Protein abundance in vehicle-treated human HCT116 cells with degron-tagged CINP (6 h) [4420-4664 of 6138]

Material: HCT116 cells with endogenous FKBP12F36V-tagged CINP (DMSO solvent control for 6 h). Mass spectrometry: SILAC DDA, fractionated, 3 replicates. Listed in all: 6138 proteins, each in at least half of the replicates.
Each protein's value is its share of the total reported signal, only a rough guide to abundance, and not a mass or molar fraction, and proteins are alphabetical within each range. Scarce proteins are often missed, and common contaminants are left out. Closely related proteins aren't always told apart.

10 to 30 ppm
ADGRG1 – Adhesion G-protein coupled receptor G1 [Q9Y653]
ALG13 – UDP-N-acetylglucosamine transferase subunit ALG13 [Q9NP73]
ALKBH1 – Nucleic acid dioxygenase ALKBH1 [Q13686]
ANKLE2 – Ankyrin repeat and LEM domain-containing protein 2 [Q86XL3]
ANKMY2 – Ankyrin repeat and MYND domain-containing protein 2 [Q8IV38]
ANKRD27 – Ankyrin repeat domain-containing protein 27 [Q96NW4]
ARG2 – Arginase-2, mitochondrial [P78540]
ARK2N – Protein ARK2N [Q96B23]
ASF1A – Histone chaperone ASF1A [Q9Y294]
ATF3 – Cyclic AMP-dependent transcription factor ATF-3 [P18847]
AURKA – Aurora kinase A [O14965]
B4GALT5 – Beta-1,4-galactosyltransferase 5 [O43286]
BAG1 – BAG family molecular chaperone regulator 1 [Q99933]
BCR – Breakpoint cluster region protein [P11274]
BTRC – F-box/WD repeat-containing protein 1A [Q9Y297]
CADM4 – Cell adhesion molecule 4 [Q8NFZ8]
CDC42EP4 – Cdc42 effector protein 4 [Q9H3Q1]
CHD7 – Chromodomain-helicase-DNA-binding protein 7 [Q9P2D1]
CHMP2B – Charged multivesicular body protein 2b [Q9UQN3]
CLCN7 – H(+)/Cl(-) exchange transporter 7 [P51798]
CNNM3 – Metal transporter CNNM3 [Q8NE01]
CTPS2 – CTP synthase 2 [Q9NRF8]
CTSL – Procathepsin L [P07711]
CYP24A1 – 1,25-dihydroxyvitamin D(3) 24-hydroxylase, mitochondrial [Q07973]
CYSRT1 – Cysteine-rich tail protein 1 [A8MQ03]
DHRS1 – Dehydrogenase/reductase SDR family member 1 [Q96LJ7]
DHX34 – Probable ATP-dependent RNA helicase DHX34 [Q14147]
DPM3 – Dolichol-phosphate mannosyltransferase subunit 3 [Q9P2X0]
ECE1 – Endothelin-converting enzyme 1 [P42892]
EEF2K – Eukaryotic elongation factor 2 kinase [O00418]
EGFL7 – Epidermal growth factor-like protein 7 [Q9UHF1]
ELP4 – Elongator complex protein 4 [Q96EB1]
EML3 – Echinoderm microtubule-associated protein-like 3 [Q32P44]
FADS3 – Fatty acid desaturase 3 [Q9Y5Q0]
FAM83B – Protein FAM83B [Q5T0W9]
FAM83G – Protein FAM83G [A6ND36]
FAM98C – Protein FAM98C [Q17RN3]
FBXO30 – F-box only protein 30 [Q8TB52]
FHIP2A – FHF complex subunit HOOK interacting protein 2A [Q5W0V3]
FLOT1 – Flotillin-1 [O75955]
GFER – FAD-linked sulfhydryl oxidase ALR [P55789]
GHDC – GH3 domain-containing protein [Q8N2G8]
GNAQ – Guanine nucleotide-binding protein G(q) subunit alpha [P50148]
GRHL2 – Grainyhead-like protein 2 homolog [Q6ISB3]
GSE1 – Genetic suppressor element 1 [Q14687]
GTF2H4 – General transcription factor IIH subunit 4 [Q92759]
H6PD – GDH/6PGL endoplasmic bifunctional protein [O95479]
HDAC6 – Protein deacetylase HDAC6 [Q9UBN7]
HEATR5B – HEAT repeat-containing protein 5B [Q9P2D3]
HECTD4 – Probable E3 ubiquitin-protein ligase HECTD4 [Q9Y4D8]
HELZ2 – 3'-5' exoribonuclease HELZ2 [Q9BYK8]
HIRIP3 – HIRA-interacting protein 3 [Q9BW71]
HSDL1 – Inactive hydroxysteroid dehydrogenase-like protein 1 [Q3SXM5]
IAH1 – Isoamyl acetate-hydrolyzing esterase 1 homolog [Q2TAA2]
ICMT – Protein-S-isoprenylcysteine O-methyltransferase [O60725]
IKBKG – NF-kappa-B essential modulator [Q9Y6K9]
INTS2 – Integrator complex subunit 2 [Q9H0H0]
IPO13 – Importin-13 [O94829]
ISG20L2 – Interferon-stimulated 20 kDa exonuclease-like 2 [Q9H9L3]
KATNB1 – Katanin p80 WD40 repeat-containing subunit B1 [Q9BVA0]
KIF20B – Kinesin-like protein KIF20B [Q96Q89]
LMAN2L – VIP36-like protein [Q9H0V9]
LRCH1 – Leucine-rich repeat and calponin homology domain-containing protein 1 [Q9Y2L9]
MAN1A2 – Mannosyl-oligosaccharide 1,2-alpha-mannosidase IB [O60476]
MARK3 – MAP/microtubule affinity-regulating kinase 3 [P27448]
MBD1 – Methyl-CpG-binding domain protein 1 [Q9UIS9]
MED25 – Mediator of RNA polymerase II transcription subunit 25 [Q71SY5]
MED6 – Mediator of RNA polymerase II transcription subunit 6 [O75586]
METTL17 – Ribosome assembly protein METTL17, mitochondrial [Q9H7H0]
METTL8 – tRNA N(3)-cytidine methyltransferase METTL8, mitochondrial [Q9H825]
MPG – DNA-3-methyladenine glycosylase [P29372]
MRPL30 – Large ribosomal subunit protein uL30m [Q8TCC3]
MRPS14 – Small ribosomal subunit protein uS14m [O60783]
MTCL2 – Microtubule cross-linking factor 2 [O94964]
MTHFD2L – Bifunctional methylenetetrahydrofolate dehydrogenase/cyclohydrolase 2, mitochondrial [Q9H903]
NAAA – N-acylethanolamine-hydrolyzing acid amidase [Q02083]
NAF1 – H/ACA ribonucleoprotein complex non-core subunit NAF1 [Q96HR8]
NCAPG2 – Condensin-2 complex subunit G2 [Q86XI2]
NCOR2 – Nuclear receptor corepressor 2 [Q9Y618]
NDE1 – Nuclear distribution protein nudE homolog 1 [Q9NXR1]
NDFIP1 – NEDD4 family-interacting protein 1 [Q9BT67]
NDUFAF5 – Arginine-hydroxylase NDUFAF5, mitochondrial [Q5TEU4]
NES – Nestin [P48681]
NFAT5 – Nuclear factor of activated T-cells 5 [O94916]
NISCH – Nischarin [Q9Y2I1]
NME7 – Nucleoside diphosphate kinase homolog 7 [Q9Y5B8]
NRBF2 – Nuclear receptor-binding factor 2 [Q96F24]
NSMCE4A – Non-structural maintenance of chromosomes element 4 homolog A [Q9NXX6]
NT5C3B – 7-methylguanosine phosphate-specific 5'-nucleotidase [Q969T7]
NUB1 – NEDD8 ultimate buster 1 [Q9Y5A7]
NUDT1 – Oxidized purine nucleoside triphosphate hydrolase [P36639]
ORC5 – Origin recognition complex subunit 5 [O43913]
PALM3 – Paralemmin-3 [A6NDB9]
PDK2 – [Pyruvate dehydrogenase (acetyl-transferring)] kinase isozyme 2, mitochondrial [Q15119]
PEX11B – Peroxisomal membrane protein 11B [O96011]
PHLDB2 – Pleckstrin homology-like domain family B member 2 [Q86SQ0]
PIGG – GPI ethanolamine phosphate transferase 2, catalytic subunit [Q5H8A4]
PMF1 – Polyamine-modulated factor 1 [Q6P1K2]
POGK – Pogo transposable element with KRAB domain [Q9P215]
POLE2 – DNA polymerase epsilon subunit 2 [P56282]
POLR2I – DNA-directed RNA polymerase II subunit RPB9 [P36954]
POP7 – Ribonuclease P protein subunit p20 [O75817]
PPP2R5C – Serine/threonine-protein phosphatase 2A 56 kDa regulatory subunit gamma isoform [Q13362]
PPP3R1 – Calcineurin subunit B type 1 [P63098]
PTP4A2 – Protein tyrosine phosphatase type IVA 2 [Q12974]
PWWP2A – PWWP domain-containing protein 2A [Q96N64]
R3HCC1 – R3H and coiled-coil domain-containing protein 1 [Q9Y3T6]
RAB12 – Ras-related protein Rab-12 [Q6IQ22]
RBFA – Putative ribosome-binding factor A, mitochondrial [Q8N0V3]
RECQL4 – ATP-dependent DNA helicase Q4 [O94761]
REEP3 – Receptor expression-enhancing protein 3 [Q6NUK4]
RFK – Riboflavin kinase [Q969G6]
RMND1 – Required for meiotic nuclear division protein 1 homolog [Q9NWS8]
RNF114 – E3 ubiquitin-protein ligase RNF114 [Q9Y508]
RNF25 – E3 ubiquitin-protein ligase RNF25 [Q96BH1]
RPP25 – Ribonuclease P protein subunit p25 [Q9BUL9]
SCML2 – Sex comb on midleg-like protein 2 [Q9UQR0]
SLC12A4 – Solute carrier family 12 member 4 [Q9UP95]
SLC12A7 – Solute carrier family 12 member 7 [Q9Y666]
SLC19A1 – Reduced folate transporter [P41440]
SLC20A1 – Sodium-dependent phosphate transporter 1 [Q8WUM9]
SLC27A1 – Long-chain fatty acid transport protein 1 [Q6PCB7]
SLC30A1 – Proton-coupled zinc antiporter SLC30A1 [Q9Y6M5]
SLC39A6 – Zinc transporter ZIP6 [Q13433]
SNX17 – Sorting nexin-17 [Q15036]
SOWAHC – Ankyrin repeat domain-containing protein SOWAHC [Q53LP3]
SP3 – Transcription factor Sp3 [Q02447]
SPAST – Spastin [Q9UBP0]
STOM – Stomatin [P27105]
SUGCT – Succinyl-CoA:glutarate CoA-transferase [Q9HAC7]
SYNRG – Synergin gamma [Q9UMZ2]
TADA3 – Transcriptional adapter 3 [O75528]
TAP2 – Antigen peptide transporter 2 [Q03519]
TBCC – Tubulin-specific chaperone C [Q15814]
TMEM126B – Complex I assembly factor TMEM126B, mitochondrial [Q8IUX1]
TMEM131 – Transmembrane protein 131 [Q92545]
TMEM165 – Putative divalent cation/proton antiporter TMEM165 [Q9HC07]
TMEM192 – Transmembrane protein 192 [Q8IY95]
TOLLIP – Toll-interacting protein [Q9H0E2]
TOR4A – Torsin-4A [Q9NXH8]
TRMT61B – tRNA (adenine(58)-N(1))-methyltransferase, mitochondrial [Q9BVS5]
TSC2 – Tuberin [P49815]
TTC5 – Tetratricopeptide repeat protein 5 [Q8N0Z6]
TXNDC9 – Thioredoxin domain-containing protein 9 [O14530]
UBE2L6 – Ubiquitin/ISG15-conjugating enzyme E2 L6 [O14933]
UBL5 – Ubiquitin-like protein 5 [Q9BZL1]
UBR3 – E3 ubiquitin-protein ligase UBR3 [Q6ZT12]
VKORC1L1 – vitamin-K-epoxide reductase (warfarin-sensitive) [A0A3B3ISV4]
VPS35L – VPS35 endosomal protein-sorting factor-like [Q7Z3J2]
WBP2 – WW domain-binding protein 2 [Q969T9]
ZC3H7B – Zinc finger CCCH domain-containing protein 7B [Q9UGR2]
ZNF217 – Zinc finger protein 217 [O75362]
ZNF512B – Zinc finger protein 512B [Q96KM6]
ZNHIT2 – Zinc finger HIT domain-containing protein 2 [Q9UHR6]

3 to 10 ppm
ASB6 – Ankyrin repeat and SOCS box protein 6 [Q9NWX5]
AVL9 – Late secretory pathway protein AVL9 homolog [Q8NBF6]
BCL7B – B-cell CLL/lymphoma 7 protein family member B [Q9BQE9]
BRD8 – Bromodomain-containing protein 8 [Q9H0E9]
C6orf120 – UPF0669 protein C6orf120 [Q7Z4R8]
CASP6 – Caspase-6 [P55212]
CD320 – CD320 antigen [Q9NPF0]
CDCA5 – Sororin [Q96FF9]
CHEK1 – Serine/threonine-protein kinase Chk1 [O14757]
CHEK2 – Serine/threonine-protein kinase Chk2 [O96017]
CHKA – Choline kinase alpha [P35790]
CIAO3 – Cytosolic iron-sulfur assembly component 3 [Q9H6Q4]
CIB1 – Calcium and integrin-binding protein 1 [Q99828]
CIC – Protein capicua homolog [Q96RK0]
CLPTM1L – Lipid scramblase CLPTM1L [Q96KA5]
CMC2 – COX assembly mitochondrial protein 2 homolog [Q9NRP2]
CSNK1G3 – Casein kinase I isoform gamma-3 [Q9Y6M4]
CYP2S1 – Cytochrome P450 2S1 [Q96SQ9]
DCTN5 – Dynactin subunit 5 [Q9BTE1]
DPY19L1 – Protein C-mannosyl-transferase DPY19L1 [Q2PZI1]
DSN1 – Kinetochore-associated protein DSN1 homolog [Q9H410]
EIF6 – Eukaryotic translation initiation factor 6 [P56537]
ELMOD2 – ELMO domain-containing protein 2 [Q8IZ81]
FIBP – Acidic fibroblast growth factor intracellular-binding protein [O43427]
GLRX2 – Glutaredoxin-2, mitochondrial [Q9NS18]
H1-6 – Histone H1t [P22492]
HABP4 – Intracellular hyaluronan-binding protein 4 [Q5JVS0]
HDHD2 – Haloacid dehalogenase-like hydrolase domain-containing protein 2 [Q9H0R4]
HJURP – Holliday junction recognition protein [Q8NCD3]
HS2ST1 – Heparan sulfate 2-O-sulfotransferase 1 [Q7LGA3]
IMUP – Immortalization up-regulated protein [Q9GZP8]
ITPK1 – Inositol-tetrakisphosphate 1-kinase [Q13572]
KCNH4 – Voltage-gated delayed rectifier potassium channel KCNH4 [Q9UQ05]
KIF20A – Kinesin-like protein KIF20A [O95235]
KTI12 – Protein KTI12 homolog [Q96EK9]
MED13 – Mediator of RNA polymerase II transcription subunit 13 [Q9UHV7]
MED19 – Mediator of RNA polymerase II transcription subunit 19 [A0JLT2]
MGA – MAX gene-associated protein [Q8IWI9]
MLYCD – Malonyl-CoA decarboxylase, mitochondrial [O95822]
MYC – Myc proto-oncogene protein [P01106]
NAXD – ATP-dependent (S)-NAD(P)H-hydrate dehydratase [Q8IW45]
NEIL2 – Endonuclease 8-like 2 [Q969S2]
NR2F2/NR2F1 – COUP transcription factor 2 [P24468]
NSMCE2 – E3 SUMO-protein ligase NSE2 [Q96MF7]
OARD1 – ADP-ribose glycohydrolase OARD1 [Q9Y530]
PEX5 – Peroxisomal targeting signal 1 receptor [P50542]
PHACTR4 – Phosphatase and actin regulator 4 [Q8IZ21]
PHKA1 – Phosphorylase b kinase regulatory subunit alpha, skeletal muscle isoform [P46020]
PI4KB – Phosphatidylinositol 4-kinase beta [Q9UBF8]
PIK3AP1 – Phosphoinositide 3-kinase adapter protein 1 [Q6ZUJ8]
POGLUT1 – Protein O-glucosyltransferase 1 [Q8NBL1]
POLR3B – DNA-directed RNA polymerase III subunit RPC2 [Q9NW08]
POLR3G – DNA-directed RNA polymerase III subunit RPC7 [O15318]
PUM2 – Pumilio homolog 2 [Q8TB72]
RAB2B – Ras-related protein Rab-2B [Q8WUD1]
RFX3 – Transcription factor RFX3 [P48380]
RRAGC/RRAGD – Ras-related GTP-binding protein C [Q9HB90]
SEPTIN6 – Septin-6 [Q14141]
SETDB1 – Histone-lysine N-methyltransferase SETDB1 [Q15047]
SEZ6L2 – Seizure 6-like protein 2 [Q6UXD5]
SGPP1 – Sphingosine-1-phosphate phosphatase 1 [Q9BX95]
SHKBP1 – SH3KBP1-binding protein 1 [Q8TBC3]
SIPA1L1 – Signal-induced proliferation-associated 1-like protein 1 [O43166]
SLC38A5 – Sodium-coupled neutral amino acid transporter 5 [Q8WUX1]
SLC39A10 – Zinc transporter ZIP10 [Q9ULF5]
SLC7A2 – Cationic amino acid transporter 2 [P52569]
SMAP2 – Stromal membrane-associated protein 2 [Q8WU79]
SMIM20 – Small integral membrane protein 20 [Q8N5G0]
SNF8 – Vacuolar-sorting protein SNF8 [Q96H20]
SPC24 – Kinetochore protein Spc24 [Q8NBT2]
STK26 – Serine/threonine-protein kinase 26 [Q9P289]
STK4 – Serine/threonine-protein kinase 4 [Q13043]
STX6 – Syntaxin-6 [O43752]
TMEM109 – Voltage-gated monoatomic cation channel TMEM109 [Q9BVC6]
TMEM160 – Transmembrane protein 160 [Q9NX00]
TMEM30A – Cell cycle control protein 50A [Q9NV96]
TNKS2 – Poly [ADP-ribose] polymerase tankyrase-2 [Q9H2K2]
TP53I11 – Tumor protein p53-inducible protein 11 [E9PIK4]
TRAF6 – TNF receptor-associated factor 6 [Q9Y4K3]
UFC1 – Ubiquitin-fold modifier-conjugating enzyme 1 [Q9Y3C8]
URI1 – Unconventional prefoldin RPB5 interactor 1 [O94763]
USP24 – Ubiquitin carboxyl-terminal hydrolase 24 [Q9UPU5]
VEZF1 – Vascular endothelial zinc finger 1 [Q14119]
VPS36 – Vacuolar protein-sorting-associated protein 36 [Q86VN1]
WDR73 – Integrator complex assembly factor WDR73 [Q6P4I2]
XPO6 – Exportin-6 [Q96QU8]
ZFYVE16 – Zinc finger FYVE domain-containing protein 16 [Q7Z3T8]
ZFYVE19 – Abscission/NoCut checkpoint regulator [Q96K21]
ZMYND8 – Zinc finger MYND-type containing 8 [H7C4X9]
ZNF385A – Zinc finger protein 385A [Q96PM9]
ZNF451 – E3 SUMO-protein ligase ZNF451 [Q9Y4E5]